# Metabolites in Acutalibacter muris culture supernatant from modified brain heart infusion broth

Acutalibacter muris, a Firmicutes species isolated from the mouse intestine, was grown anaerobically in modified brain heart infusion broth to early stationary phase, with identity checked by 16S sequencing. The cell-free supernatant was extracted with methanol and measured by targeted HILIC LC-MS in negative ion mode against a library of about 150 standards. The supernatant reflects both remaining medium components and bacterial products.

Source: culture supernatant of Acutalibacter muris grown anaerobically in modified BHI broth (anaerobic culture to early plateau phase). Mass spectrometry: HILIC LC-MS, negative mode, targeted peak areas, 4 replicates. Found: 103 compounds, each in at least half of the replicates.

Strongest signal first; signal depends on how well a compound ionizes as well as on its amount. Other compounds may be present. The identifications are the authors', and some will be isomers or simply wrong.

- Pyroglutamic acid
- Arginine
- Succinic acid
- Adenine
- Glutamic acid
- Hypoxanthine
- Uracil
- Lysine
- Xanthine
- Threonine
- Histidine
- Serine
- Leucine
- Methionine
- Phenylalanine
- Tyrosine
- Inosine
- Asparagine
- N-Acetylleucine
- 4-Hydroxybenzaldehyde
- Tryptophan
- Aspartic acid
- Guanine
- Glycerol 3-phosphate
- Ornithine
- Carnosine
- Uridine
- Valine
- Taurine
- N-Acetylphenylalanine
- Hippuric acid
- N-Acetylalanine
- Nicotinic acid
- N-Acetylglutamic acid
- Guanosine
- Glutamine
- N-Acetylmethionine
- 3-Hydroxybutyric acid
- N-Acetyltryptophan
- Alanine
- Uric acid
- Creatinine
- Adenosine
- Creatine
- cGMP
- Xanthosine
- cAMP
- 3-Methyl-2-oxovaleric acid
- Ribose
- 2',3'-Cyclic CMP
- Orotic acid
- Pantothenic acid
- Citrulline
- CMP
- Azelaic acid
- N-Acetylaspartic acid
- Proline
- Cytidine
- N-Acetylasparagine
- UMP
- Allantoin
- Pyrrole-2-carboxylic acid
- Riboflavin
- 4-Hydroxybenzoic acid
- Indoxyl sulfate
- N-Acetylcysteine
- GMP
- Dihydroorotic acid
- Shikimic acid
- Biotin
- 3-Hydroxybenzoic acid
- Thymidine
- Galactose 1-phosphate
- Maleamic acid
- AMP
- Cysteic acid
- trans-4-Hydroxyproline
- 6-Hydroxynicotinic acid
- 5-Hydroxylysine
- 4-Guanidinobutanoic acid
- Deoxyuridine
- Pterin
- Glucosamine 6-phosphate
- Glucose 6-phosphate
- Phosphoethanolamine
- Phosphoserine
- 12-Hydroxylauric acid
- 10-Hydroxydecanoic acid
- dTMP
- Ferulic acid
- Dihydroxyacetone phosphate
- Hypotaurine
- Glutathione
- Aminoisobutyric acid
- IMP
- dCMP
- Guanidoacetic acid
- NAD+
- Glycocholic acid
- Cysteine
- Glucosaminic acid
- Deoxycytidine
- Indolepyruvic acid

The leading compounds are largely broth-derived amino acids and nucleobases, with nucleosides such as inosine and uridine present at lower levels. N-acetylated aromatic amino acids, N-acetylphenylalanine and N-acetyltryptophan, are also present. Pyroglutamic acid may partly arise from glutamine conversion during handling and ionization.